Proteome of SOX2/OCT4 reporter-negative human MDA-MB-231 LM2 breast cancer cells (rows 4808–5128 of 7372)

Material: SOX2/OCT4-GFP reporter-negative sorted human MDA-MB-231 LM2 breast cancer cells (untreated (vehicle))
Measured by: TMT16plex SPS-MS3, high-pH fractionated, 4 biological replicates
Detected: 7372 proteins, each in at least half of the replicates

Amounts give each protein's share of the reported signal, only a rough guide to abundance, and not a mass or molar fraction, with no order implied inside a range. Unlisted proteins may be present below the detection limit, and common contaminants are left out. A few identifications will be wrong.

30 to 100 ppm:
Symbol	Description
A0A2R8Y600	COMM domain-containing protein
ABCC5	ATP-binding cassette sub-family C member 5
ABT1	Activator of basal transcription 1, isoform CRA_a
ACTR6	Actin-related protein 6
AK4	Adenylate kinase 4, mitochondrial
AK6	Adenylate kinase isoenzyme 6
ALDOC	Fructose-bisphosphate aldolase C
AMBRA1	Activating molecule in BECN1-regulated autophagy protein 1
AMOTL1	Angiomotin like 1, isoform CRA_a
ANTXR1	Anthrax toxin receptor 1
APCDD1L	cDNA FLJ59663, moderately similar to Protein APCDD1
APOBEC3G	Apolipoprotein B mRNA editing enzyme catalytic polypeptide-like 3G
APOL2	Apolipoprotein L, 2, isoform CRA_a
APOOL	MICOS complex subunit
ARG2	Arginase
ARID2	AT-rich interactive domain-containing protein 2
ARNT	Aryl hydrocarbon receptor nuclear translocator
ASAP2	Arf-GAP with SH3 domain, ANK repeat and PH domain-containing protein 2
ASF1A	Histone chaperone ASF1A
ATG4C	Cysteine protease ATG4C
ATP13A3	Cation-transporting ATPase
ATP5J2-PTCD1	ATP5MF-PTCD1 readthrough
ATP5ME	ATP synthase F(0) complex subunit e, mitochondrial
ATP5MJ	ATP synthase F(0) complex subunit j, mitochondrial
ATP6V1F	V-type proton ATPase subunit F
ATP6V1G1	V-type proton ATPase subunit G
ATP7A	Copper-transporting ATPase 1
AVL9	Late secretory pathway protein AVL9 homolog
AXIN1	Axin 1 isoform 3
B3GALT6	Beta-1,3-galactosyltransferase 6
BABAM2	BRISC and BRCA1-A complex member 2
BACH1	Transcription regulator protein BACH1
BECN1	Beclin-1
BIRC2	Baculoviral IAP repeat-containing protein 2
BNIP3	cDNA FLJ60537, highly similar to BCL2/adenovirus E1B 19 kDa protein-interacting protein 3
BRD1	Bromodomain containing 1, isoform CRA_a
BRD7	Bromodomain-containing protein 7
BTBD1	BTB (POZ) domain containing 1, isoform CRA_a
BTN2A1	Butyrophilin subfamily 2 member A1
C12orf43	Chromosome 12 open reading frame 43
C14orf1	C14orf1 protein
C1D	Nuclear nucleic acid-binding protein C1D
C5orf22	Uncharacterized protein
C7orf25	Chromosome 7 open reading frame 25, isoform CRA_b
CAPN15	Calpain-15
CAV2	Caveolin
CCM2	Cerebral cavernous malformations 2 protein
CCNA2	Cyclin-A2
CD151	Tetraspanin
CD274	Programmed cell death 1 ligand 1
CD83	CD83 antigen
CDC37L1	Hsp90 co-chaperone Cdc37-like 1
CDK8	Cyclin-dependent kinase 8
CENPM	Centromere protein M
CENPS	Centromere protein S
CEP152	Centrosomal protein of 152 kDa
CEP192	Centrosomal protein of 192 kDa
CEP290	Centrosomal protein of 290 kDa
CFAP36	Cilia- and flagella-associated protein 36
CHCHD3	MICOS complex subunit
CHLSN	Protein cholesin
CHST3	Carbohydrate sulfotransferase 3
CHST7	Carbohydrate sulfotransferase 7
CKAP2L	Cytoskeleton-associated protein 2-like
CLCN7	Chloride channel protein
CLEC16A	Protein CLEC16A
CLK3	cDNA FLJ40663 fis, clone THYMU2020289, highly similar to Dual specificity protein kinase CLK3
CLTCL1	Clathrin heavy chain 2
COA3	Cytochrome c oxidase assembly factor 3 homolog, mitochondrial
COG8	Conserved oligomeric Golgi complex subunit 8
COX18	Cytochrome c oxidase assembly protein COX18, mitochondrial
CRY1	Cryptochrome 1 (Photolyase-like), isoform CRA_a
CYC1	Uncharacterized protein
CYTH2	Cytohesin-2
DAD1	Dolichyl-diphosphooligosaccharide--protein glycosyltransferase subunit DAD1
DAP	cDNA, FLJ92044, highly similar to Homo sapiens death-associated protein (DAP), mRNA
DCAF6	DDB1- and CUL4-associated factor 6
DCAKD	Dephospho-CoA kinase domain-containing protein
DDX31	ATP-dependent DNA helicase DDX31
DDX51	ATP-dependent RNA helicase DDX51
DDX60	Probable ATP-dependent RNA helicase DDX60
DEF6	Differentially expressed in FDCP 6 homolog
DHRS4	Dehydrogenase/reductase SDR family member 4
DMXL2	DmX-like protein 2
DNM3	Dynamin-3
DPH2	2-(3-amino-3-carboxypropyl)histidine synthase subunit 2
DPH7	Diphthine methyltransferase
DPY19L1	Probable C-mannosyltransferase DPY19L1
DUS1L	tRNA-dihydrouridine(16/17) synthase [NAD(P)(+)]-like
ECSIT	Evolutionarily conserved signaling intermediate in Toll pathway, mitochondrial
EFR3A	Protein EFR3 homolog A
EIF4E2	Eukaryotic translation initiation factor 4E type 2
EIF4H	Eukaryotic translation initiation factor 4H
ELL2	RNA polymerase II elongation factor ELL2
ENG	Endoglin
ESCO2	N-acetyltransferase ESCO2
ETHE1	Ethylmalonic encephalopathy 1 isoform 2
EVI2B	Protein EVI2B
EXOSC4	Exosome complex component RRP41
EXT2	Exostoses (Multiple) 2
FAM193A	Protein FAM193A
FAM20B	Glycosaminoglycan xylosylkinase
FAM241A	Uncharacterized protein FAM241A
FAM98C	Family with sequence similarity 98, member C
FBLN1	Fibulin-1
FECH	Ferrochelatase
FOSL2	Fos-related antigen 2
FOXA2	Hepatocyte nuclear factor 3-beta
FSTL1	Follistatin-related protein 1
GALT	Galactose-1-phosphate uridylyltransferase
GCA	cDNA FLJ52146, highly similar to Grancalcin
GCDH	Glutaryl-CoA dehydrogenase
GLA	Alpha-galactosidase A
GLIPR1	Glioma pathogenesis-related protein 1
GLRX2	Glutaredoxin-2, mitochondrial
GM2A	Ganglioside GM2 activator
GNAQ	Epididymis secretory sperm binding protein
GNB4	Guanine nucleotide-binding protein subunit beta-4
GPALPP1	GPALPP motifs-containing protein 1
GPR108	cDNA FLJ75847, highly similar to Homo sapiens G protein-coupled receptor 108 (GPR108), mRNA
GPRASP2	G-protein coupled receptor-associated sorting protein 2
GPRIN1	G protein-regulated inducer of neurite outgrowth 1
GPSM2	cDNA, FLJ94995, highly similar to Homo sapiens LGN protein (LGN), mRNA
GSE1	Genetic suppressor element 1
GSTM1	Glutathione S-transferase Mu 1
GTF3C2	General transcription factor 3C polypeptide 2
HDAC7	Histone deacetylase 7
HEXD	Hexosaminidase D
HIF1AN	cDNA FLJ60091, highly similar to Hypoxia-inducible factor 1 alpha inhibitor
HIKESHI	Protein Hikeshi
HIRIP3	cDNA, FLJ92868, highly similar to Homo sapiens HIRA interacting protein 3 (HIRIP3), mRNA
HLA-B	HLA class I histocompatibility antigen, B alpha chain
HMGA2	High mobility group protein HMGI-C
HMGCR	3-hydroxy-3-methylglutaryl coenzyme A reductase
HMMR	Hyaluronan mediated motility receptor
HOMER3	Homer homolog 3 (Drosophila)
HRH1	cDNA, FLJ93323, highly similar to Homo sapiens histamine receptor H1 (HRH1), mRNA
HSP90AB6P	Heat shock protein 90Bf
HSPA8	Heat shock cognate 71 kDa protein
IAH1	Testicular tissue protein Li 92
IGSF3	Immunoglobulin superfamily member 3
IMP3	U3 small nucleolar ribonucleoprotein protein IMP3
ING2	Inhibitor of growth protein
INTS15	Integrator complex subunit 15
ISG15	Ubiquitin-like protein ISG15
JAGN1	Protein jagunal homolog 1
KCTD5	BTB/POZ domain-containing protein KCTD5
KDSR	3-ketodihydrosphingosine reductase
KHDRBS3	KH domain-containing, RNA-binding, signal transduction-associated protein 3
KIAA1191	Putative monooxygenase p33MONOX
KIAA2013	Uncharacterized protein KIAA2013
KIF16B	Testis secretory sperm-binding protein Li 201a
KIF18A	Kinesin-like protein KIF18A
KIFAP3	Kinesin-associated protein 3
KLHDC4	cDNA FLJ13924 fis, clone Y79AA1000540, weakly similar to CELL POLARITY PROTEIN TEA1
LAMTOR1	Ragulator complex protein LAMTOR1
LARP6	La-related protein 6
LAYN	cDNA FLJ53823, highly similar to Homo sapiens layilin, mRNA
LOC105372481	Endogenous retrovirus group K3 member 1
LRRC1	cDNA FLJ77590, highly similar to Homo sapiens leucine rich repeat containing 1, mRNA
LRRC8E	Volume-regulated anion channel subunit LRRC8E
LXN	Latexin
MAFG	HCG1991559, isoform CRA_f
MAMLD1	Mastermind-like domain-containing protein 1
MAP2K5	Mitogen-activated protein kinase kinase 5, isoform CRA_a
MAP4K3	Mitogen-activated protein kinase kinase kinase kinase
MAU2	MAU2 chromatid cohesion factor homolog
MBD4	Methyl-CpG-binding domain protein 4
MEA1	Male-enhanced antigen 1
METTL16	RNA N(6)-adenosine-methyltransferase METTL16
MRPL13	Large ribosomal subunit protein uL13m
MRPL14	Large ribosomal subunit protein uL14m
MRPL48	Large ribosomal subunit protein mL48
MRPL50	Large ribosomal subunit protein mL50
MRPL54	Large ribosomal subunit protein mL54
MTHFD2	
MTPAP	Poly(A) RNA polymerase, mitochondrial
MYO10	Unconventional myosin-X
NACA2	Nascent polypeptide-associated complex subunit alpha-2
NAT1	NAT1
NCOA3	Nuclear receptor coactivator
NDUFA2	NADH dehydrogenase [ubiquinone] 1 alpha subcomplex subunit 2
NDUFA3	NADH dehydrogenase [ubiquinone] 1 alpha subcomplex subunit 3
NDUFA8	NADH dehydrogenase [ubiquinone] 1 alpha subcomplex subunit 8
NDUFAF1	Complex I intermediate-associated protein 30, mitochondrial
NDUFAF4	NADH dehydrogenase [ubiquinone] 1 alpha subcomplex assembly factor 4
NDUFS2	NADH dehydrogenase [ubiquinone] iron-sulfur protein 2, mitochondrial
NDUFS4	NADH dehydrogenase [ubiquinone] iron-sulfur protein 4, mitochondrial
NDUFV1	NADH dehydrogenase [ubiquinone] flavoprotein 1, mitochondrial
NECAP1	Adaptin ear-binding coat-associated protein 1
NEK4	Serine/threonine-protein kinase Nek4
NENF	Neudesin
NFATC2	Nuclear factor of activated T-cells, cytoplasmic 2
NFU1	NFU1 iron-sulfur cluster scaffold homolog, mitochondrial
NGDN	Neuroguidin
NKAPD1	Uncharacterized protein NKAPD1
NNMT	NNMT protein
NRGN	Neurogranin
NUAK1	NUAK family SNF1-like kinase 1
NUDT15	Nucleotide triphosphate diphosphatase NUDT15
NUPL2	Nucleoporin like 2
OTUD5	OTU domain containing 5, isoform CRA_d
OXA1L	Mitochondrial inner membrane protein OXA1L
OXCT1	Succinyl-CoA:3-ketoacid-coenzyme A transferase
PAAT	ATPase PAAT
PAXX	Protein PAXX
PCGF5	Polycomb group RING finger protein 5
PDCD2L	Programmed cell death protein 2-like
PDXP	Pyridoxal (Pyridoxine, vitamin B6) phosphatase, isoform CRA_a
PEX3	cDNA FLJ57497, highly similar to Peroxisomal biogenesis factor 3
PHF12	PHD finger protein 12
PHF15	E3 ubiquitin-protein ligase Jade-2
PHF21A	PHD finger protein 21A
PITHD1	PITH domain-containing protein 1
PLA2G12A	Group XIIA secretory phospholipase A2
PLAT	Tissue-type plasminogen activator
PLEKHO2	Pleckstrin homology domain-containing family O member 2
PMS2	Mismatch repair endonuclease PMS2
POT1	Protection of telomeres protein 1
PPHLN1	Periphilin-1
PPM1E	Protein phosphatase 1E
PPP2R3C	Serine/threonine-protein phosphatase 2A regulatory subunit B'' subunit gamma
PPP2R5A	Serine/threonine-protein phosphatase 2A 56 kDa regulatory subunit alpha isoform
PPP4R3B	Serine/threonine-protein phosphatase 4 regulatory subunit 3B
PRKAR2B	cDNA FLJ46798 fis, clone TRACH3031660, highly similar to cAMP-dependent protein kinase type II-beta regulatory subunit
PRR14L	Protein PRR14L
PTRHD1	Putative peptidyl-tRNA hydrolase PTRHD1
PTS	6-pyruvoyl tetrahydrobiopterin synthase
PUDP	Pseudouridine-5'-phosphatase
QTRT2	Queuine tRNA-ribosyltransferase accessory subunit 2
R3HDM1	R3H domain-containing protein 1
RAB30	Ras-related protein Rab-30
RABEP2	Rab GTPase-binding effector protein 2
RABL3	Rab-like protein 3
RALGAPA2	Ral GTPase-activating protein subunit alpha-2
RALGPS2	Ras-specific guanine nucleotide-releasing factor RalGPS2
RBMS2	RNA-binding motif, single-stranded-interacting protein 2
RBMX2	RNA-binding motif protein, X-linked 2
RBMXL1	RBM1
RCCD1	RCC1 domain-containing protein 1
RCN3	Reticulocalbin-3
RDH14	Retinol dehydrogenase 14
RELB	Transcription factor RelB
RELL1	RELT-like protein 1
RFX3	Transcription factor RFX3
RHOBTB3	Rho-related BTB domain-containing protein 3
RNF169	E3 ubiquitin-protein ligase RNF169
RPE	Ribulose-phosphate 3-epimerase
RPF1	Ribosome production factor 1
RPS26	40S ribosomal protein S26
RSBN1	Lysine-specific demethylase 9
RUBCN	Run domain Beclin-1-interacting and cysteine-rich domain-containing protein
S100A9	Protein S100-A9
SDC1	Syndecan-1
SEC11A	Signal peptidase complex catalytic subunit SEC11
SEC14L1	SEC14-like protein 1
SECISBP2	cDNA FLJ54472, highly similar to SECIS-binding protein 2
SELENOF	Selenoprotein F
SEPT8	SEPT8 protein
SETDB1	Histone-lysine N-methyltransferase SETDB1
SGOL1	Shugoshin-like 1 (S. pombe), isoform CRA_a
SIRT2	NAD-dependent protein deacetylase
SLC17A5	Solute carrier family 17 (Anion/sugar transporter), member 5, isoform CRA_a
SLC1A4	Neutral amino acid transporter A
SLC25A12	cDNA FLJ12766 fis, clone NT2RP2001520, highly similar to Calcium-binding mitochondrial carrier protein Aralar1
SLC25A22	Mitochondrial glutamate carrier 1
SLC31A1	Solute carrier family 31 (Copper transporters), member 1, isoform CRA_a
SLC37A4	Glucose-6-phosphate exchanger SLC37A4
SLC7A6	Y+L amino acid transporter 2
SMARCAL1	SWI/SNF-related matrix-associated actin-dependent regulator of chromatin subfamily A-like protein 1
SMN1	Survival motor neuron protein
ST7	Suppressor of tumorigenicity 7 protein
STBD1	Starch-binding domain-containing protein 1
STK38L	Serine/threonine-protein kinase 38-like
STX16	Syntaxin-16
SURF2	Surfeit locus protein 2
SUV39H2	Histone-lysine N-methyltransferase SUV39H2
SYF2	Pre-mRNA-splicing factor SYF2
TAF5	Transcription initiation factor TFIID subunit 5
TBC1D22A	TBC1 domain family member 22A
TCEAL1	Transcription elongation factor A protein-like 1
TCHP	Trichoplein keratin filament-binding protein
TIPIN	TIMELESS-interacting protein
TLCD3A	TLC domain-containing protein 3A
TMED1	Transmembrane emp24 domain-containing protein 1
TMEM245	Transmembrane protein 245
TMEM30A	Cell cycle control protein 50A
TMEM70	Alternative protein TMEM70
TMUB2	Transmembrane and ubiquitin-like domain-containing protein 2
TMX4	Thioredoxin-related transmembrane protein 4
TP53I3	Quinone oxidoreductase PIG3
TPCN1	Two pore channel protein 1
TRABD	TraB domain-containing protein
TRAF6	TNF receptor-associated factor 6
TRIM3	cDNA FLJ56028, highly similar to Tripartite motif-containing protein 3
TSPAN6	Tetraspanin-6
TSR3	18S rRNA aminocarboxypropyltransferase
TTC7B	Tetratricopeptide repeat protein 7B
TTF1	cDNA FLJ56521, highly similar to Homo sapiens transcription termination factor, RNA polymerase I (TTF1), mRNA
TYW3	tRNA wybutosine-synthesizing protein 3 homolog
UBA7	Ubiquitin-like modifier-activating enzyme 7
UBE2J1	cDNA FLJ52165, highly similar to Ubiquitin-conjugating enzyme E2 J1
UBTD1	Ubiquitin domain-containing protein 1
UBXN4	UBX domain-containing protein 4
UQCRH	Cytochrome b-c1 complex subunit 6, mitochondrial
USE1	Vesicle transport protein USE1
USF1	Upstream stimulatory factor 1
VAMP2	Vesicle-associated membrane protein 2
VIMP	Selenoprotein S
VPS25	Vacuolar protein-sorting-associated protein 25
WIPF1	Wiskott-Aldrich syndrome protein interacting protein, isoform CRA_a
YRDC	Threonylcarbamoyl-AMP synthase
ZCCHC17	Zinc finger CCHC domain-containing protein 17
ZDHHC6	Palmitoyltransferase ZDHHC6
ZFTRAF1	Zinc finger TRAF-type-containing protein 1
ZFYVE19	Abscission/NoCut checkpoint regulator
ZFYVE26	Zinc finger FYVE domain-containing protein 26
ZHX3	Zinc fingers and homeoboxes protein 3
ZNF703	Zinc finger protein 703
ZNF836	Zinc finger protein 836
ZNRD2	Protein ZNRD2